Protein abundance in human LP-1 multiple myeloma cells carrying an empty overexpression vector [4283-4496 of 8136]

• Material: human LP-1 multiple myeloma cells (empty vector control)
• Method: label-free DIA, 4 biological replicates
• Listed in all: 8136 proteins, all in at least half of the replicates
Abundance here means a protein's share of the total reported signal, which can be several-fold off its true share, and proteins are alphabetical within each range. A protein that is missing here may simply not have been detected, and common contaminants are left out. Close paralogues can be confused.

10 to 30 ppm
AAGAB (Alpha- and gamma-adaptin-binding protein p34); ABRAXAS2 (BRISC complex subunit Abraxas 2); ACD (Adrenocortical dysplasia protein homolog); ACSF2 (Medium-chain acyl-CoA ligase ACSF2, mitochondrial); ACTR1B (Beta-centractin); ADAM10 (Disintegrin and metalloproteinase domain-containing protein 10); AFG2B (ATPase family gene 2 protein homolog B); AGO3 (Protein argonaute-3); AKT1 (RAC-alpha serine/threonine-protein kinase); ALG8 (Dolichyl pyrophosphate Glc1Man9GlcNAc2 alpha-1,3-glucosyltransferase); ANKRD28 (Serine/threonine-protein phosphatase 6 regulatory ankyrin repeat subunit A); ARAP1 (Arf-GAP with Rho-GAP domain, ANK repeat and PH domain-containing protein 1); ARIH2 (E3 ubiquitin-protein ligase ARIH2); ARMCX3 (Armadillo repeat-containing X-linked protein 3); ATG5 (Autophagy protein 5); ATL2 (Atlastin-2); BCOR (BCL-6 corepressor); BLOC1S3 (Biogenesis of lysosome-related organelles complex 1 subunit 3); BOLA3 (BolA-like protein 3); BRD8 (Bromodomain-containing protein 8); BSDC1 (BSD domain-containing protein 1); C1orf122 (Uncharacterized protein C1orf122); C1orf52 (UPF0690 protein C1orf52); C3 (Complement C3); C5orf22 (UPF0489 protein C5orf22); CADM1 (Cell adhesion molecule 1); CAMK2G (Calcium/calmodulin-dependent protein kinase type II subunit gamma); CARNMT1 (Carnosine N-methyltransferase); CASP9 (Caspase-9); CC2D2B (Protein CC2D2B).
CCDC93 (Coiled-coil domain-containing protein 93); CCNT1 (Cyclin-T1); CDH2 (Cadherin-2); CDK11A (Cyclin-dependent kinase 11A); CENPC (Centromere protein C); CFAP36 (Cilia- and flagella-associated protein 36); CHCHD7 (Coiled-coil-helix-coiled-coil-helix domain-containing protein 7); CHD2 (Chromodomain-helicase-DNA-binding protein 2); CHMP6 (Charged multivesicular body protein 6); CIB1 (Calcium and integrin-binding protein 1); CLPTM1 (Putative lipid scramblase CLPTM1); CNOT6L (CCR4-NOT transcription complex subunit 6-like); COA3 (Cytochrome c oxidase assembly factor 3 homolog, mitochondrial); COG1 (Conserved oligomeric Golgi complex subunit 1); COMMD10 (COMM domain-containing protein 10); COMMD5 (COMM domain-containing protein 5); COMMD9 (COMM domain-containing protein 9); COMTD1 (Catechol O-methyltransferase domain-containing protein 1); COQ7 (NADPH-dependent 3-demethoxyubiquinone 3-hydroxylase, mitochondrial); CWC25 (Pre-mRNA-splicing factor CWC25 homolog); CYRIA (CYFIP-related Rac1 interactor A); DAD1 (Dolichyl-diphosphooligosaccharide--protein glycosyltransferase subunit DAD1); DDX43 (Probable ATP-dependent RNA helicase DDX43); DENND4B (DENN domain-containing protein 4B); DNAJB6 (DnaJ homolog subfamily B member 6); DOCK8 (Dedicator of cytokinesis protein 8); DSCC1 (Sister chromatid cohesion protein DCC1); DSN1 (Kinetochore-associated protein DSN1 homolog); DYM (Dymeclin); DYRK1A (Dual specificity tyrosine-phosphorylation-regulated kinase 1A).
EHMT1 (Histone-lysine N-methyltransferase EHMT1); ELOA (Elongin-A); ENOSF1 (Mitochondrial enolase superfamily member 1); ENPP4 (Bis(5'-adenosyl)-triphosphatase ENPP4); EOGT (EGF domain-specific O-linked N-acetylglucosamine transferase); EP400 (E1A-binding protein p400); ERAL1 (GTPase Era, mitochondrial); ESS2 (Splicing factor ESS-2 homolog); F11R (Junctional adhesion molecule A); FAM120B (Constitutive coactivator of peroxisome proliferator-activated receptor gamma); FDX2 (Ferredoxin-2, mitochondrial); FLNB (Filamin-B); FNDC3B (Fibronectin type III domain-containing protein 3B); FNIP1 (Folliculin-interacting protein 1); FTSJ1 (tRNA (cytidine(32)/guanosine(34)-2'-O)-methyltransferase); GNPNAT1 (Glucosamine 6-phosphate N-acetyltransferase); GON4L (GON-4-like protein); GPATCH8 (G patch domain-containing protein 8); GSTT1 (Glutathione S-transferase theta-1); HAUS6 (HAUS augmin-like complex subunit 6); HDAC4 (Histone deacetylase 4); HECTD4 (Probable E3 ubiquitin-protein ligase HECTD4); HIP1 (Huntingtin-interacting protein 1); HLA-F (HLA class I histocompatibility antigen, alpha chain F); HYCC1 (Hyccin); IL32 (Interleukin-32); INO80E (INO80 complex subunit E); INPPL1 (Phosphatidylinositol 3,4,5-trisphosphate 5-phosphatase 2); INTS4 (Integrator complex subunit 4); IPO8 (Importin-8).
ISG20L2 (Interferon-stimulated 20 kDa exonuclease-like 2); ITSN1 (Intersectin-1); JAK1 (Tyrosine-protein kinase JAK1); JUND (Transcription factor JunD); KDM5B (Lysine-specific demethylase 5B); KDM5C (Lysine-specific demethylase 5C); KIAA1143 (Uncharacterized protein KIAA1143); KIF15 (Kinesin-like protein KIF15); KIF23 (Kinesin-like protein KIF23); KIFBP (KIF-binding protein); KLC2 (Kinesin light chain 2); KLHL6 (Kelch-like protein 6); KNTC1 (Kinetochore-associated protein 1); LLGL1 (Lethal(2) giant larvae protein homolog 1); LSR (Lipolysis-stimulated lipoprotein receptor); MAP2K4 (Dual specificity mitogen-activated protein kinase kinase 4); MAPK13 (Mitogen-activated protein kinase 13); MAX (Protein max); MED31 (Mediator of RNA polymerase II transcription subunit 31); MED4 (Mediator of RNA polymerase II transcription subunit 4); MED6 (Mediator of RNA polymerase II transcription subunit 6); MED9 (Mediator of RNA polymerase II transcription subunit 9); METTL25B (Methyltransferase-like protein 25B); MICAL1 ([F-actin]-monooxygenase MICAL1); MINDY1 (Ubiquitin carboxyl-terminal hydrolase MINDY-1); MIS18A (Protein Mis18-alpha); MLH3 (DNA mismatch repair protein Mlh3); MORF4L2 (Mortality factor 4-like protein 2); MRPL34 (Large ribosomal subunit protein bL34m); MTFP1 (Mitochondrial fission process protein 1).
MTR (Methionine synthase); MVK (Mevalonate kinase); MYD88 (Myeloid differentiation primary response protein MyD88); NBEA (Neurobeachin); NCAM1 (Neural cell adhesion molecule 1); NCAM2 (Neural cell adhesion molecule 2); NCOA6 (Nuclear receptor coactivator 6); NDUFAF1 (Complex I intermediate-associated protein 30, mitochondrial); NHEJ1 (Non-homologous end-joining factor 1); NME6 (Nucleoside diphosphate kinase 6); NR3C1 (Glucocorticoid receptor); NSL1 (Kinetochore-associated protein NSL1 homolog); NUDT14 (Uridine diphosphate glucose pyrophosphatase NUDT14); NUP42 (Nucleoporin NUP42); PASK (PAS domain-containing serine/threonine-protein kinase); PCBD1 (Pterin-4-alpha-carbinolamine dehydratase); PDRG1 (p53 and DNA damage-regulated protein 1); PET100 (Protein PET100 homolog, mitochondrial); PEX11B (Peroxisomal membrane protein 11B); PHF8 (Histone lysine demethylase PHF8); PHKB (Phosphorylase b kinase regulatory subunit beta); PHRF1 (PHD and RING finger domain-containing protein 1); PLA2G15 (Lysosomal phospholipase A and acyltransferase); PLCH1 (1-phosphatidylinositol 4,5-bisphosphate phosphodiesterase eta-1); POC5 (Centrosomal protein POC5); POGLUT1 (Protein O-glucosyltransferase 1); PPIL2 (RING-type E3 ubiquitin-protein ligase PPIL2); PPM1B (Protein phosphatase 1B); PRDM10 (PR domain zinc finger protein 10); PRKD3 (Serine/threonine-protein kinase D3).
PRORP (Mitochondrial ribonuclease P catalytic subunit); PTGR2 (Prostaglandin reductase 2); QRSL1 (Glutamyl-tRNA(Gln) amidotransferase subunit A, mitochondrial); RAB24 (Ras-related protein Rab-24); RAD18 (E3 ubiquitin-protein ligase RAD18); RALGPS2 (Ras-specific guanine nucleotide-releasing factor RalGPS2); RBMS1 (RNA-binding motif, single-stranded-interacting protein 1); RDH10 (Retinol dehydrogenase 10); REPS1 (RalBP1-associated Eps domain-containing protein 1); RMC1 (Regulator of MON1-CCZ1 complex); RMND5A (E3 ubiquitin-protein transferase RMND5A); RNF181 (E3 ubiquitin-protein ligase RNF181); RPAIN (RPA-interacting protein); RPP14 (Ribonuclease P protein subunit p14); RPUSD2 (Pseudouridylate synthase RPUSD2); RWDD1 (RWD domain-containing protein 1); SAP130 (Histone deacetylase complex subunit SAP130); SASS6 (Spindle assembly abnormal protein 6 homolog); SCFD2 (Sec1 family domain-containing protein 2); SEC62 (Translocation protein SEC62); SELENOI (Ethanolaminephosphotransferase 1); SHFL (Shiftless antiviral inhibitor of ribosomal frameshifting protein); SHOC2 (Leucine-rich repeat protein SHOC-2); SIRT1 (NAD-dependent protein deacetylase sirtuin-1); SLC1A4 (Neutral amino acid transporter A); SLC30A1 (Proton-coupled zinc antiporter SLC30A1); SLC37A4 (Glucose-6-phosphate exchanger SLC37A4); SNRK (SNF-related serine/threonine-protein kinase); SRBD1 (S1 RNA-binding domain-containing protein 1); SRR (Serine racemase).
STOM (Stomatin); SUDS3 (Sin3 histone deacetylase corepressor complex component SDS3); SUN1 (SUN domain-containing protein 1); SWAP70 (Switch-associated protein 70); TAB1 (TGF-beta-activated kinase 1 and MAP3K7-binding protein 1); TAF2 (Transcription initiation factor TFIID subunit 2); TAF5 (Transcription initiation factor TFIID subunit 5); TEX10 (Testis-expressed protein 10); TIPIN (TIMELESS-interacting protein); TMEM97 (Sigma intracellular receptor 2); TMUB1 (Transmembrane and ubiquitin-like domain-containing protein 1); TRABD (TraB domain-containing protein); TRAPPC8 (Trafficking protein particle complex subunit 8); TRIM11 (E3 ubiquitin-protein ligase TRIM11); TSR2 (Pre-rRNA-processing protein TSR2 homolog); TTC33 (Tetratricopeptide repeat protein 33); TTC5 (Tetratricopeptide repeat protein 5); TUBB4A (Tubulin beta-4A chain); TUSC1 (Tumor suppressor candidate gene 1 protein); UBAP1 (Ubiquitin-associated protein 1); UNK (RING finger protein unkempt homolog); USF2 (Upstream stimulatory factor 2); USP3 (Ubiquitin carboxyl-terminal hydrolase 3); VPS33A (Vacuolar protein sorting-associated protein 33A); WASH6P (WAS protein family homolog 6); WASHC4 (WASH complex subunit 4); WDTC1 (WD and tetratricopeptide repeats protein 1); XRCC4 (DNA repair protein XRCC4); YEATS4 (YEATS domain-containing protein 4); ZC3HC1 (Zinc finger C3HC-type protein 1).
ZFP36L2 (mRNA decay activator protein ZFP36L2); ZFYVE19 (Abscission/NoCut checkpoint regulator); ZNF592 (Zinc finger protein 592); ZNHIT2 (Zinc finger HIT domain-containing protein 2).